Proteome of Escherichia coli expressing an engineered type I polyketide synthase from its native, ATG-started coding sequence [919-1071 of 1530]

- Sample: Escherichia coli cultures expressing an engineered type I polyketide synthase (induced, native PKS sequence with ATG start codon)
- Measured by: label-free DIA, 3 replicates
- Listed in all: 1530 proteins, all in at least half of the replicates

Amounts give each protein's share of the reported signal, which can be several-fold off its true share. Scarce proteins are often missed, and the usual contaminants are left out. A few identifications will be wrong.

{"rank": 919, "gene": "qorA", "accession": "P28304", "description": "Quinone oxidoreductase 1", "abundance (ppm)": 82}
{"rank": 920, "gene": "ftsE", "accession": "P0A9R7", "description": "Cell division ATP-binding protein FtsE", "abundance (ppm)": 82}
{"rank": 921, "gene": "ubiG", "accession": "P17993", "description": "Ubiquinone biosynthesis O-methyltransferase", "abundance (ppm)": 81}
{"rank": 922, "gene": "zapE", "accession": "P64612", "description": "Cell division protein ZapE", "abundance (ppm)": 81}
{"rank": 923, "gene": "trpC", "accession": "P00909", "description": "Tryptophan biosynthesis protein TrpCF", "abundance (ppm)": 80}
{"rank": 924, "gene": "ybjX", "accession": "P75829", "description": "Uncharacterized protein YbjX", "abundance (ppm)": 80}
{"rank": 925, "gene": "ycgM", "accession": "P76004", "description": "Oxaloacetate tautomerase YcgM", "abundance (ppm)": 80}
{"rank": 926, "gene": "rlmJ", "accession": "P37634", "description": "Ribosomal RNA large subunit methyltransferase J", "abundance (ppm)": 80}
{"rank": 927, "gene": "darP", "accession": "P0A8X0", "description": "Dual-action ribosomal maturation protein DarP", "abundance (ppm)": 79}
{"rank": 928, "gene": "yahO", "accession": "P75694", "description": "Uncharacterized protein YahO", "abundance (ppm)": 79}
{"rank": 929, "gene": "gmk", "accession": "P60546", "description": "Guanylate kinase", "abundance (ppm)": 79}
{"rank": 930, "gene": "qseB", "accession": "P52076", "description": "Transcriptional regulatory protein QseB", "abundance (ppm)": 78}
{"rank": 931, "gene": "bcsB", "accession": "P37652", "description": "Cyclic di-GMP-binding protein", "abundance (ppm)": 78}
{"rank": 932, "gene": "nfsA", "accession": "P17117", "description": "Oxygen-insensitive NADPH nitroreductase", "abundance (ppm)": 78}
{"rank": 933, "gene": "slt", "accession": "P0AGC3", "description": "Soluble lytic murein transglycosylase", "abundance (ppm)": 78}
{"rank": 934, "gene": "yfbR", "accession": "P76491", "description": "5'-deoxynucleotidase YfbR", "abundance (ppm)": 78}
{"rank": 935, "gene": "cbpA", "accession": "P36659", "description": "Curved DNA-binding protein", "abundance (ppm)": 77}
{"rank": 936, "gene": "ribF", "accession": "P0AG40", "description": "Bifunctional riboflavin kinase/FMN adenylyltransferase", "abundance (ppm)": 77}
{"rank": 937, "gene": "iscA", "accession": "P0AAC8", "description": "Iron-binding protein IscA", "abundance (ppm)": 77}
{"rank": 938, "gene": "pcnB", "accession": "P0ABF1", "description": "Poly(A) polymerase I", "abundance (ppm)": 76}
{"rank": 939, "gene": "ubiK", "accession": "Q46868", "description": "Ubiquinone biosynthesis accessory factor UbiK", "abundance (ppm)": 76}
{"rank": 940, "gene": "hemG", "accession": "P0ACB4", "description": "Protoporphyrinogen IX dehydrogenase [quinone]", "abundance (ppm)": 76}
{"rank": 941, "gene": "ybiV", "accession": "P75792", "description": "Sugar phosphatase YbiV", "abundance (ppm)": 76}
{"rank": 942, "gene": "rph", "accession": "P0CG19", "description": "Truncated inactive ribonuclease PH", "abundance (ppm)": 76}
{"rank": 943, "gene": "hrpA", "accession": "P43329", "description": "ATP-dependent RNA helicase HrpA", "abundance (ppm)": 75}
{"rank": 944, "gene": "rlmE", "accession": "P0C0R7", "description": "Ribosomal RNA large subunit methyltransferase E", "abundance (ppm)": 74}
{"rank": 945, "gene": "dppA", "accession": "P23847", "description": "Dipeptide-binding protein", "abundance (ppm)": 74}
{"rank": 946, "gene": "ucpA", "accession": "P37440", "description": "Oxidoreductase UcpA", "abundance (ppm)": 74}
{"rank": 947, "gene": "ybaY", "accession": "P77717", "description": "Uncharacterized lipoprotein YbaY", "abundance (ppm)": 73}
{"rank": 948, "gene": "gltS", "accession": "P0AER8", "description": "Sodium/glutamate symporter", "abundance (ppm)": 73}
{"rank": 949, "gene": "nlpE", "accession": "P40710", "description": "Lipoprotein NlpE", "abundance (ppm)": 73}
{"rank": 950, "gene": "htpX", "accession": "P23894", "description": "Protease HtpX", "abundance (ppm)": 72}
{"rank": 951, "gene": "fbaB", "accession": "P0A991", "description": "Fructose-bisphosphate aldolase class 1", "abundance (ppm)": 72}
{"rank": 952, "gene": "plsC", "accession": "P26647", "description": "1-acyl-sn-glycerol-3-phosphate acyltransferase", "abundance (ppm)": 72}
{"rank": 953, "gene": "thiL", "accession": "P0AGG0", "description": "Thiamine-monophosphate kinase", "abundance (ppm)": 72}
{"rank": 954, "gene": "ycjX", "accession": "P76046", "description": "Ras-like GTPase YcjX", "abundance (ppm)": 71}
{"rank": 955, "gene": "glnE", "accession": "P30870", "description": "Bifunctional glutamine synthetase adenylyltransferase/adenylyl-removing enzyme", "abundance (ppm)": 71}
{"rank": 956, "gene": "uspD", "accession": "P0AAB8", "description": "Universal stress protein D", "abundance (ppm)": 71}
{"rank": 957, "gene": "mprA", "accession": "P0ACR9", "description": "Transcriptional repressor MprA", "abundance (ppm)": 71}
{"rank": 958, "gene": "fis", "accession": "P0A6R3", "description": "DNA-binding protein Fis", "abundance (ppm)": 71}
{"rank": 959, "gene": "yahJ", "accession": "P77554", "description": "Uncharacterized protein YahJ", "abundance (ppm)": 70}
{"rank": 960, "gene": "mscK", "accession": "P77338", "description": "Mechanosensitive channel MscK", "abundance (ppm)": 70}
{"rank": 961, "gene": "sspB", "accession": "P0AFZ3", "description": "Stringent starvation protein B", "abundance (ppm)": 70}
{"rank": 962, "gene": "pxpB", "accession": "P0AAV4", "description": "5-oxoprolinase subunit B", "abundance (ppm)": 70}
{"rank": 963, "gene": "rlpA", "accession": "P10100", "description": "Endolytic peptidoglycan transglycosylase RlpA", "abundance (ppm)": 70}
{"rank": 964, "gene": "ivy", "accession": "P0AD59", "description": "Inhibitor of vertebrate lysozyme", "abundance (ppm)": 70}
{"rank": 965, "gene": "emrA", "accession": "P27303", "description": "Multidrug export protein EmrA", "abundance (ppm)": 69}
{"rank": 966, "gene": "yheS", "accession": "P63389", "description": "Probable ATP-binding protein YheS", "abundance (ppm)": 69}
{"rank": 967, "gene": "smpB", "accession": "P0A832", "description": "SsrA-binding protein", "abundance (ppm)": 69}
{"rank": 968, "gene": "tatD", "accession": "P27859", "description": "3'-5' ssDNA/RNA exonuclease TatD", "abundance (ppm)": 69}
{"rank": 969, "gene": "trxC", "accession": "P0AGG4", "description": "Thioredoxin 2", "abundance (ppm)": 69}
{"rank": 970, "gene": "gltD", "accession": "P09832", "description": "Glutamate synthase [NADPH] small chain", "abundance (ppm)": 68}
{"rank": 971, "gene": "pheA", "accession": "P0A9J8", "description": "Bifunctional chorismate mutase/prephenate dehydratase", "abundance (ppm)": 68}
{"rank": 972, "gene": "prmA", "accession": "P0A8T1", "description": "Ribosomal protein L11 methyltransferase", "abundance (ppm)": 68}
{"rank": 973, "gene": "parE", "accession": "P20083", "description": "DNA topoisomerase 4 subunit B", "abundance (ppm)": 68}
{"rank": 974, "gene": "potA", "accession": "P69874", "description": "Spermidine/putrescine import ATP-binding protein PotA", "abundance (ppm)": 67}
{"rank": 975, "gene": "msrB", "accession": "P0A746", "description": "Peptide methionine sulfoxide reductase MsrB", "abundance (ppm)": 67}
{"rank": 976, "gene": "cysC", "accession": "P0A6J1", "description": "Adenylyl-sulfate kinase", "abundance (ppm)": 66}
{"rank": 977, "gene": "pyrC", "accession": "P05020", "description": "Dihydroorotase", "abundance (ppm)": 66}
{"rank": 978, "gene": "queF", "accession": "Q46920", "description": "NADPH-dependent 7-cyano-7-deazaguanine reductase", "abundance (ppm)": 66}
{"rank": 979, "gene": "cueO", "accession": "P36649", "description": "Multicopper oxidase CueO", "abundance (ppm)": 66}
{"rank": 980, "gene": "mak", "accession": "P23917", "description": "Fructokinase", "abundance (ppm)": 66}
{"rank": 981, "gene": "argT/hisJ", "accession": "P09551", "description": "Lysine/arginine/ornithine-binding periplasmic protein", "abundance (ppm)": 66}
{"rank": 982, "gene": "metB", "accession": "P00935", "description": "Cystathionine gamma-synthase", "abundance (ppm)": 65}
{"rank": 983, "gene": "selA", "accession": "P0A821", "description": "L-seryl-tRNA(Sec) selenium transferase", "abundance (ppm)": 65}
{"rank": 984, "gene": "cmoB", "accession": "P76291", "description": "tRNA U34 carboxymethyltransferase", "abundance (ppm)": 64}
{"rank": 985, "gene": "yciN", "accession": "P0AB61", "description": "Protein YciN", "abundance (ppm)": 64}
{"rank": 986, "gene": "narP", "accession": "P31802", "description": "Nitrate/nitrite response regulator protein NarP", "abundance (ppm)": 64}
{"rank": 987, "gene": "gmhB", "accession": "P63228", "description": "D-glycero-beta-D-manno-heptose-1,7-bisphosphate 7-phosphatase", "abundance (ppm)": 64}
{"rank": 988, "gene": "poxB", "accession": "P07003", "description": "Pyruvate dehydrogenase [ubiquinone]", "abundance (ppm)": 64}
{"rank": 989, "gene": "slmA", "accession": "P0C093", "description": "Nucleoid occlusion factor SlmA", "abundance (ppm)": 64}
{"rank": 990, "gene": "murB", "accession": "P08373", "description": "UDP-N-acetylenolpyruvoylglucosamine reductase", "abundance (ppm)": 63}
{"rank": 991, "gene": "ynhG", "accession": "P76193", "description": "Probable L,D-transpeptidase YnhG", "abundance (ppm)": 63}
{"rank": 992, "gene": "emtA", "accession": "P0C960", "description": "Endo-type membrane-bound lytic murein transglycosylase A", "abundance (ppm)": 63}
{"rank": 993, "gene": "anmK", "accession": "P77570", "description": "Anhydro-N-acetylmuramic acid kinase", "abundance (ppm)": 63}
{"rank": 994, "gene": "yccU", "accession": "P75874", "description": "Uncharacterized protein YccU", "abundance (ppm)": 63}
{"rank": 995, "gene": "asmA", "accession": "P28249", "description": "Protein AsmA", "abundance (ppm)": 62}
{"rank": 996, "gene": "panZ", "accession": "P37613", "description": "PanD regulatory factor", "abundance (ppm)": 62}
{"rank": 997, "gene": "clsA", "accession": "P0A6H8", "description": "Cardiolipin synthase A", "abundance (ppm)": 62}
{"rank": 998, "gene": "adhP", "accession": "P39451", "description": "Alcohol dehydrogenase, propanol-preferring", "abundance (ppm)": 62}
{"rank": 999, "gene": "pqiC", "accession": "P0AB10", "description": "Intermembrane transport lipoprotein PqiC", "abundance (ppm)": 61}
{"rank": 1000, "gene": "djlA", "accession": "P31680", "description": "Co-chaperone protein DjlA", "abundance (ppm)": 61}
{"rank": 1001, "gene": "yheO", "accession": "P64624", "description": "Uncharacterized protein YheO", "abundance (ppm)": 61}
{"rank": 1002, "gene": "pqiB", "accession": "P43671", "description": "Intermembrane transport protein PqiB", "abundance (ppm)": 61}
{"rank": 1003, "gene": "betA", "accession": "P17444", "description": "Oxygen-dependent choline dehydrogenase", "abundance (ppm)": 60}
{"rank": 1004, "gene": "fhuA", "accession": "P06971", "description": "Ferrichrome outer membrane transporter/phage receptor", "abundance (ppm)": 60}
{"rank": 1005, "gene": "wecE", "accession": "P27833", "description": "dTDP-4-amino-4,6-dideoxygalactose transaminase", "abundance (ppm)": 60}
{"rank": 1006, "gene": "lpxT", "accession": "P76445", "description": "Lipid A 1-diphosphate synthase", "abundance (ppm)": 59}
{"rank": 1007, "gene": "ybgC", "accession": "P0A8Z3", "description": "Acyl-CoA thioester hydrolase YbgC", "abundance (ppm)": 59}
{"rank": 1008, "gene": "nagE", "accession": "P09323", "description": "PTS system N-acetylglucosamine-specific EIICBA component", "abundance (ppm)": 59}
{"rank": 1009, "gene": "feoA", "accession": "P0AEL3", "description": "Fe(2+) transport protein A", "abundance (ppm)": 59}
{"rank": 1010, "gene": "yjaG", "accession": "P32680", "description": "Uncharacterized protein YjaG", "abundance (ppm)": 59}
{"rank": 1011, "gene": "tsaE", "accession": "P0AF67", "description": "tRNA threonylcarbamoyladenosine biosynthesis protein TsaE", "abundance (ppm)": 59}
{"rank": 1012, "gene": "spoT", "accession": "P0AG24", "description": "Bifunctional (p)ppGpp synthase/hydrolase SpoT", "abundance (ppm)": 58}
{"rank": 1013, "gene": "manZ", "accession": "P69805", "description": "PTS system mannose-specific EIID component", "abundance (ppm)": 58}
{"rank": 1014, "gene": "truB", "accession": "P60340", "description": "tRNA pseudouridine synthase B", "abundance (ppm)": 58}
{"rank": 1015, "gene": "rimJ", "accession": "P0A948", "description": "[Ribosomal protein uS5]-alanine N-acetyltransferase", "abundance (ppm)": 58}
{"rank": 1016, "gene": "argC", "accession": "P11446", "description": "N-acetyl-gamma-glutamyl-phosphate reductase", "abundance (ppm)": 57}
{"rank": 1017, "gene": "minC", "accession": "P18196", "description": "Septum site-determining protein MinC", "abundance (ppm)": 57}
{"rank": 1018, "gene": "pmrD", "accession": "P37590", "description": "Signal transduction protein PmrD", "abundance (ppm)": 57}
{"rank": 1019, "gene": "nsrR", "accession": "P0AF63", "description": "HTH-type transcriptional repressor NsrR", "abundance (ppm)": 56}
{"rank": 1020, "gene": "nanR", "accession": "P0A8W0", "description": "HTH-type transcriptional repressor NanR", "abundance (ppm)": 56}
{"rank": 1021, "gene": "ampE", "accession": "P0AE14", "description": "Protein AmpE", "abundance (ppm)": 56}
{"rank": 1022, "gene": "spy", "accession": "P77754", "description": "Periplasmic chaperone Spy", "abundance (ppm)": 55}
{"rank": 1023, "gene": "mepK", "accession": "P0AB06", "description": "Peptidoglycan L,D-endopeptidase MepK", "abundance (ppm)": 55}
{"rank": 1024, "gene": "yigB", "accession": "P0ADP0", "description": "5-amino-6-(5-phospho-D-ribitylamino)uracil phosphatase YigB", "abundance (ppm)": 54}
{"rank": 1025, "gene": "nhaB", "accession": "P0AFA7", "description": "Na(+)/H(+) antiporter NhaB", "abundance (ppm)": 54}
{"rank": 1026, "gene": "rdgB", "accession": "P52061", "description": "dITP/XTP pyrophosphatase", "abundance (ppm)": 54}
{"rank": 1027, "gene": "mukF", "accession": "P60293", "description": "Chromosome partition protein MukF", "abundance (ppm)": 54}
{"rank": 1028, "gene": "dut", "accession": "P06968", "description": "Deoxyuridine 5'-triphosphate nucleotidohydrolase", "abundance (ppm)": 54}
{"rank": 1029, "gene": "yggS", "accession": "P67080", "description": "Pyridoxal phosphate homeostasis protein", "abundance (ppm)": 54}
{"rank": 1030, "gene": "qseC", "accession": "P40719", "description": "Sensor protein QseC", "abundance (ppm)": 53}
{"rank": 1031, "gene": "ybjS", "accession": "P75821", "description": "Uncharacterized protein YbjS", "abundance (ppm)": 53}
{"rank": 1032, "gene": "yihI", "accession": "P0A8H6", "description": "Der GTPase-activating protein YihI", "abundance (ppm)": 52}
{"rank": 1033, "gene": "rsmA", "accession": "P06992", "description": "Ribosomal RNA small subunit methyltransferase A", "abundance (ppm)": 52}
{"rank": 1034, "gene": "hxpA", "accession": "P77625", "description": "Hexitol phosphatase A", "abundance (ppm)": 52}
{"rank": 1035, "gene": "nudF", "accession": "Q93K97", "description": "ADP-ribose pyrophosphatase", "abundance (ppm)": 52}
{"rank": 1036, "gene": "yecM", "accession": "P52007", "description": "Protein YecM", "abundance (ppm)": 51}
{"rank": 1037, "gene": "nagZ", "accession": "P75949", "description": "Beta-hexosaminidase", "abundance (ppm)": 51}
{"rank": 1038, "gene": "helD", "accession": "P15038", "description": "DNA helicase IV", "abundance (ppm)": 51}
{"rank": 1039, "gene": "argI", "accession": "P04391", "description": "Ornithine carbamoyltransferase subunit I", "abundance (ppm)": 51}
{"rank": 1040, "gene": "lpxM", "accession": "P24205", "description": "Lipid A biosynthesis myristoyltransferase", "abundance (ppm)": 51}
{"rank": 1041, "gene": "lpxB", "accession": "P10441", "description": "Lipid-A-disaccharide synthase", "abundance (ppm)": 51}
{"rank": 1042, "gene": "rpmG", "accession": "P0A7N9", "description": "Large ribosomal subunit protein bL33", "abundance (ppm)": 51}
{"rank": 1043, "gene": "rbsB", "accession": "P02925", "description": "Ribose import binding protein RbsB", "abundance (ppm)": 51}
{"rank": 1044, "gene": "argA", "accession": "P0A6C5", "description": "Amino-acid acetyltransferase", "abundance (ppm)": 51}
{"rank": 1045, "gene": "rpoE", "accession": "P0AGB6", "description": "ECF RNA polymerase sigma-E factor", "abundance (ppm)": 50}
{"rank": 1046, "gene": "bioH", "accession": "P13001", "description": "Pimeloyl-[acyl-carrier protein] methyl ester esterase", "abundance (ppm)": 50}
{"rank": 1047, "gene": "lysA", "accession": "P00861", "description": "Diaminopimelate decarboxylase", "abundance (ppm)": 50}
{"rank": 1048, "gene": "alr", "accession": "P0A6B4", "description": "Alanine racemase, biosynthetic", "abundance (ppm)": 50}
{"rank": 1049, "gene": "yjbR", "accession": "P0AF50", "description": "Uncharacterized protein YjbR", "abundance (ppm)": 50}
{"rank": 1050, "gene": "rluF", "accession": "P32684", "description": "Dual-specificity RNA pseudouridine synthase RluF", "abundance (ppm)": 50}
{"rank": 1051, "gene": "xseB", "accession": "P0A8G9", "description": "Exodeoxyribonuclease 7 small subunit", "abundance (ppm)": 49}
{"rank": 1052, "gene": "sdhD", "accession": "P0AC44", "description": "Succinate dehydrogenase hydrophobic membrane anchor subunit", "abundance (ppm)": 49}
{"rank": 1053, "gene": "ydhJ", "accession": "P76185", "description": "Uncharacterized protein YdhJ", "abundance (ppm)": 49}
{"rank": 1054, "gene": "rnt", "accession": "P30014", "description": "Ribonuclease T", "abundance (ppm)": 49}
{"rank": 1055, "gene": "ycbB", "accession": "P22525", "description": "Probable L,D-transpeptidase YcbB", "abundance (ppm)": 49}
{"rank": 1056, "gene": "kdpB", "accession": "P03960", "description": "Potassium-transporting ATPase ATP-binding subunit", "abundance (ppm)": 48}
{"rank": 1057, "gene": "loiP", "accession": "P25894", "description": "Metalloprotease LoiP", "abundance (ppm)": 48}
{"rank": 1058, "gene": "yegU", "accession": "P76418", "description": "Uncharacterized protein YegU", "abundance (ppm)": 48}
{"rank": 1059, "gene": "lolC", "accession": "P0ADC3", "description": "Lipoprotein-releasing system transmembrane protein LolC", "abundance (ppm)": 48}
{"rank": 1060, "gene": "ybfE", "accession": "P0AAU7", "description": "Uncharacterized protein YbfE", "abundance (ppm)": 47}
{"rank": 1061, "gene": "pitA", "accession": "P0AFJ7", "description": "Low-affinity inorganic phosphate transporter PitA", "abundance (ppm)": 47}
{"rank": 1062, "gene": "sufS", "accession": "P77444", "description": "Cysteine desulfurase", "abundance (ppm)": 47}
{"rank": 1063, "gene": "wzzE", "accession": "P0AG00", "description": "ECA polysaccharide chain length modulation protein", "abundance (ppm)": 47}
{"rank": 1064, "gene": "pyrD", "accession": "P0A7E1", "description": "Dihydroorotate dehydrogenase (quinone)", "abundance (ppm)": 47}
{"rank": 1065, "gene": "btuR", "accession": "P0A9H5", "description": "Corrinoid adenosyltransferase", "abundance (ppm)": 47}
{"rank": 1066, "gene": "mutM", "accession": "P05523", "description": "Formamidopyrimidine-DNA glycosylase", "abundance (ppm)": 46}
{"rank": 1067, "gene": "aldA", "accession": "P25553", "description": "Lactaldehyde dehydrogenase", "abundance (ppm)": 46}
{"rank": 1068, "gene": "yfcH", "accession": "P77775", "description": "Epimerase family protein YfcH", "abundance (ppm)": 46}
{"rank": 1069, "gene": "ribA", "accession": "P0A7I7", "description": "GTP cyclohydrolase-2", "abundance (ppm)": 46}
{"rank": 1070, "gene": "coaD", "accession": "P0A6I6", "description": "Phosphopantetheine adenylyltransferase", "abundance (ppm)": 46}
{"rank": 1071, "gene": "ung", "accession": "P12295", "description": "Uracil-DNA glycosylase", "abundance (ppm)": 46}